Stool metabolites of children with ulcerative colitis in clinical remission four weeks after starting treatment (HILIC LC-MS, positive mode)

Stool was collected from children and adolescents with ulcerative colitis, recruited untreated at diagnosis and then given either mesalamine (5-aminosalicylic acid) or corticosteroids followed by mesalamine. These samples come from the week-4 visit, from patients whose disease was inactive by the Pediatric Ulcerative Colitis Activity Index, a symptom-based score. Polar metabolites were extracted from stool homogenates and measured by hydrophilic interaction chromatography with positive-mode mass spectrometry.

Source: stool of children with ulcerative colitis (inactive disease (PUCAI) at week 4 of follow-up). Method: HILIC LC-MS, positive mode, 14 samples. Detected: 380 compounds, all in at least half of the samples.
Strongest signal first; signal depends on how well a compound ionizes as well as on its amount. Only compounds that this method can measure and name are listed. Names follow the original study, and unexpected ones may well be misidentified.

- Phenylalanine
- Leucine
- Valine
- Imidazolepropionic acid
- Isoleucine
- Mesalamine
- Tyrosine
- Tryptophan
- Guanine
- GABA
- SDMA
- N-Acetyl-5-aminosalicylic acid
- 3-Dehydroxycarnitine
- Dimethylarginine	seen in 12 of 14
- Ribothymidine
- beta-Alanine
- Urocanic acid
- Hypoxanthine
- Ureidopropionic acid
- N-Acetylcadaverine
- Solanidine	seen in 13 of 14
- 5-Aminolevulinic acid
- Pantothenic acid
- Salsolinol
- Nicotinic acid
- Methylguanidine
- Proline
- N1-Acetylspermidine
- 1-Methylguanine
- Xanthine
- N-Acetylputrescine
- Lysine
- N-Acetylgalactosamine
- Choline
- Bilirubin
- Hemin
- Aminoisobutyric acid	seen in 11 of 14
- Sphinganine
- Taurine
- Creatinine
- Protoporphyrin
- 1-Methylhistamine
- N-Methylhistamine
- Glutamic acid
- Citrulline
- Cer 18:1;O2/16:0
- Linoleoyl ethanolamide
- Betaine
- Thiamine
- Biliverdin
- Methionine
- Carnitine
- N1,N12-Diacetylspermine
- 7-Methylguanine
- CAR 20:4
- DG 36:4
- Phosphocholine	seen in 11 of 14
- Ile-Pro
- alpha-Tocopherol
- LPC 16:0
- DG 36:3
- LPE 16:0
- PC 36:2
- 4-Pyridoxic acid
- N-Methylproline
- N-Acetylhistamine
- Stercobilin	seen in 13 of 14
- Cholestenone
- Arginine
- Glutamine
- Methylimidazoleacetic acid
- Val-Lys
- DG 36:2
- Phytosphingosine
- Oleoyl ethanolamide
- Pyridoxamine
- Pro-Val
- SPB 20:0;O2
- Pipecolic acid
- Acetylcholine
- LPE P-18:0 or LPE O-18:1
- DG 34:1
- Threonyl-Proline
- Threonine
- S-Methylcysteine S-oxide
- N-Acetylhistidine
- Cer 18:1;O2/18:0
- Piperine
- 3-Methylxanthine
- N6,N6,N6-Trimethyllysine
- Creatine
- Alanine
- Cryptoxanthin
- Urobilinogen	seen in 13 of 14
- Glycidyl linoleate
- Proline betaine
- PC O-16:0
- Cer 18:1;O2/24:1
- N-Acetylvaline
- Cer 18:1;O2/18:1
- Isoquinoline-1,5-diol
- N6-Acetyllysine
- Histidine
- Histamine
- N-Acetylisoputreanine
- Sphingosine 20:1;O2
- Cadaverine
- Cer 18:1;O2/16:1
- Lys-Pro
- Palmitoylethanolamide
- SM 18:1;O2/16:0	seen in 13 of 14
- CAR 18:0
- SM 18:1;O2/18:3	seen in 12 of 14
- Guanosine	seen in 13 of 14
- Putrescine
- Methionine sulfoxide
- Biotin
- Aspartic acid
- N-Acetylglutamic acid
- Nicotinuric acid	seen in 13 of 14
- N6,N6-Dimethyllysine
- Glycyl-proline
- CAR 16:0
- Ser-Pro or Pro-Ser
- Inosine
- LPE 15:0	seen in 12 of 14
- Ile-Val
- N-Acetylleucine
- Kynurenic acid
- SPB 16:0;O2
- Glu-Ile
- Trigonelline
- Pyridoxine
- LPC 18:1	seen in 13 of 14
- DG 34:2
- Nor-psi-tropine
- N1-Methyl-2-pyridone-5-carboxamide
- LPE 18:0
- Adenosine
- Tyramine
- Cer 18:1;O2/22:0
- Theobromine
- Pterin
- Tyr-Pro
- N-Acetylarginine
- Cer 18:1;O2/24:0
- 13-cis-Retinoic acid	seen in 13 of 14
- 7-Methylxanthine
- Leucyl-Leucine
- Phenylacetylglutamine
- PC 34:1
- LPC 18:2
- Serine
- 4-Acetamidobutanoic acid
- LPC O-16:0	seen in 12 of 14
- Tetradecylamine
- Cer 18:1;O2/14:0
- Ornithine
- LPC O-18:0	seen in 12 of 14
- CAR 18:1
- Cytidine
- Kestose or Maltotriose
- Acisoga
- Asparagine
- Cer 18:1;O2/17:0
- Val-Ala
- PC 34:2
- Glycyl-Valine
- CAR 2:0
- Genistein	seen in 13 of 14
- N-Acetylornithine
- Cer 18:1;O2/18:2
- PC 32:0	seen in 12 of 14
- Ala-Ala
- 5-Hydroxyindoleacetic acid
- His-Pro
- N-Monomethylarginine
- Glu-Gln
- Uric acid
- Cer 18:1;O2/15:0	seen in 13 of 14
- LPE 18:1	seen in 13 of 14
- Cer 18:1;O2/20:0
- Ile-Ser
- Atenolol
- SPB 16:1;O2
- Alanyl-isoleucine
- Glycocholic acid
- LPC 18:3	seen in 13 of 14
- Arginyl-proline
- Glutaminyl-isoleucine
- 3-Methylhistidine
- Cer 18:1;O2/16:2	seen in 12 of 14
- Cytosine
- Pro-hydroxyPro	seen in 12 of 14
- PC O-32:0	seen in 12 of 14
- Glycodeoxycholic acid	seen in 13 of 14
- 4-Methyl-5-thiazoleethanol
- Deoxyadenosine
- Ala-Phe
- Valyl-proline
- N-Oleoyl glycine
- 4-Guanidinobutanoic acid
- Alanyl-Glutamic acid
- CAR 20:0
- LPE 18:3
- Glycine
- Asp-Val
- Imidazoleacetic acid
- Thr-Ile
- Ile-Asn
- alpha-Tocopherylquinone
- Lys-Val
- 3-(N-Acetyl-L-cystein-S-yl) acetaminophen
- Stearamide
- Ile-Thr
- PC 36:3	seen in 13 of 14
- Glycerophosphocholine
- 1-Methylnicotinamide	seen in 11 of 14
- LPC P-18:0 or LPC O-18:1	seen in 11 of 14
- PE 30:0	seen in 10 of 14
- CAR DC3:0;2Me	seen in 10 of 14
- Phe-Ile
- Xanthosine	seen in 11 of 14
- Monoethylglycinexylidide	seen in 13 of 14
- Ser-Val
- Cinnamoylglycine	seen in 13 of 14
- Hydroxyproline
- LPE 17:0	seen in 13 of 14
- Lysyl-Glycine
- CAR DC5:0
- Pro-Ala or Ala-Pro
- CAR 18:2	seen in 13 of 14
- Myristoleic acid
- Dihydrocholesterol	seen in 11 of 14
- Acetaminophen
- Anserine	seen in 13 of 14
- N-Lauroylglycine	seen in 11 of 14
- 1-Methyladenosine
- LPC P-16:0 or LPC O-16:1	seen in 12 of 14
- 1-Methylguanosine
- Retinol
- 5-Acetylamino-6-amino-3-methyluracil
- Leucyl-Tyrosine
- CAR 14:0	seen in 13 of 14
- O-Ethylhomoserine
- Dipeptide
- Lys-Ile
- 3-Hydroxynorvaline
- Daidzein	seen in 13 of 14
- N6-Methyllysine
- LPE 14:0	seen in 11 of 14
- Deoxycytidine
- Trichostachine	seen in 12 of 14
- Tyr-Leu
- DG 38:5
- Asparaginyl-Valine
- CAR 10:2	seen in 10 of 14
- LPE 18:2
- Phenylalanyl-glutamic acid
- Thr-Glu	seen in 12 of 14
- PC P-34:0 or PC O-34:1	seen in 11 of 14
- Diethanolamine
- Cer 18:1;O2/20:1
- Alanyl-lysine
- N6-Methyladenosine	seen in 12 of 14
- Ile-Trp
- 5-Hydroxytryptophan
- Val-Arg
- Lys-Tyr	seen in 13 of 14
- Seryl-isoleucine
- PC 34:3	seen in 9 of 14
- Gly-Arg
- Glycitein	seen in 10 of 14
- Cer 18:1;O2/19:0	seen in 13 of 14
- LPE 20:0	seen in 7 of 14
- 3-Methoxytyramine
- 5-Methylcytosine
- Thr-Gln
- Ile-Lys
- Agmatine
- Venlafaxine	seen in 13 of 14
- Oxindole	seen in 9 of 14
- Thr-Thr	seen in 13 of 14
- His-Val
- DOPA	seen in 12 of 14
- 3-Guanidinopropanoic acid
- Val-Asp	seen in 13 of 14
- CAR 14:1
- Valyl-Glycine
- Ile-Ser or Ser-Leu or Leu-Ser or Thr-Val
- SM 18:1;O2/14:0	seen in 11 of 14
- Ala-Arg
- Thr-Arg	seen in 12 of 14
- Dimethylglycine
- N-Acetylglutamine
- Tridecylamine
- Leu-Phe
- Trp-Val
- 7-Methyladenine	seen in 13 of 14
- Histidinol
- CAR 4:0	seen in 13 of 14
- Tryptamine
- N-Methylserotonin	seen in 12 of 14
- CAR 3:0	seen in 13 of 14
- Phe-Gly
- Cer 18:1;O2/20:2	seen in 12 of 14
- Phe-Phe	seen in 13 of 14
- Ala-Met	seen in 12 of 14
- Ectoine
- N2,N2-Dimethylguanosine	seen in 13 of 14
- Phe-Thr
- Valyl-Asparagine
- LPC 20:4	seen in 7 of 14
- Tyrosyl-Valine
- Ser-Thr
- Ala-Thr or Thr-Ala	seen in 13 of 14
- Cer 18:1;O2/17:1	seen in 9 of 14
- Guanidoacetic acid	seen in 8 of 14
- Norharmane	seen in 12 of 14
- LPE 20:3	seen in 9 of 14
- N-Acetylaspartic acid	seen in 13 of 14
- CAR 9:0	seen in 7 of 14
- PE 34:2	seen in 7 of 14
- CAR 13:0	seen in 8 of 14
- CAR 5:0	seen in 12 of 14
- Caffeine	seen in 13 of 14
- Phe-Ser
- Ile-Met
- Val-Tyr
- CAR 10:1	seen in 7 of 14
- Asparaginyl-Alanine	seen in 13 of 14
- Thr-Phe
- Homocitrulline	seen in 11 of 14
- LPC 20:1	seen in 8 of 14
- Val-Gln	seen in 12 of 14
- Phe-Tyr	seen in 12 of 14
- His-Ile	seen in 8 of 14
- Valyl-Methionine	seen in 13 of 14
- Trp-Gly	seen in 12 of 14
- LPC 15:0	seen in 8 of 14
- Lys-Gln	seen in 13 of 14
- Prolylglycine	seen in 11 of 14
- Arg-Leu	seen in 11 of 14
- Ile-Gln	seen in 11 of 14
- CAR 12:1	seen in 8 of 14
- SM 18:1;O2/16:1	seen in 7 of 14
- CAR 14:2
- Serotonin
- Val-Ser	seen in 13 of 14
- LPC 20:3	seen in 13 of 14
- Carnosine	seen in 11 of 14
- Valyl-tryptophan
- Methionyl-Valine	seen in 13 of 14
- Gly-Ser	seen in 8 of 14
- LPE 20:1	seen in 7 of 14
- CAR DC6:0	seen in 12 of 14
- Ser-Arg	seen in 13 of 14
- PC P-34:1 or PC O-34:2	seen in 7 of 14
- 5-Hydroxymethyl-4-methyluracil	seen in 12 of 14
- Tyr-Tyr	seen in 12 of 14
- Ser-Ser	seen in 12 of 14
- LPE 16:1	seen in 8 of 14
- CAR 8:0	seen in 8 of 14
- Phe-Trp	seen in 7 of 14
- Thr-Tyr	seen in 9 of 14
- Met-Lys or Lys-Met	seen in 11 of 14
- Val-His	seen in 8 of 14
- Phe-Lys	seen in 10 of 14
- LPC 14:0	seen in 9 of 14
- His-Phe	seen in 7 of 14
- SPB 22:1;O2
- Trp-Tyr	seen in 8 of 14
- Lys-Ser	seen in 8 of 14
- Asparaginyl-arginine	seen in 7 of 14
- Threonyl-Tryptophan	seen in 9 of 14
- Ala-His	seen in 7 of 14
- CAR 12:0	seen in 8 of 14
- Asn-Phe	seen in 12 of 14
- Ser-Trp	seen in 9 of 14
- CAR 5:1	seen in 8 of 14

Free amino acids (phenylalanine, leucine, valine, isoleucine, tyrosine, tryptophan) lead the list, as expected for colonic contents where dietary and host protein is broken down by bacteria. Imidazolepropionic acid, a microbial product of histidine metabolism, ranks near the top. Mesalamine and its acetylated metabolite N-acetyl-5-aminosalicylic acid are prominent; they derive from the patients' treatment, the metabolite being formed from the drug in the gut, not from normal metabolism.